Felis catus FARSA (Phenylalanine--tRNA ligase alpha subunit)

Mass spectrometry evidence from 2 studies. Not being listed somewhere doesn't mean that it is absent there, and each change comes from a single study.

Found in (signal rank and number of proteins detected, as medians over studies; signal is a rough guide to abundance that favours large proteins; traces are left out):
* renal cortex; rank 1100 of 2600 (1 study)
* renal medulla; rank 1400 of 2400 (1 study)
* skeletal muscle; rank 1300 of 2100 (1 study)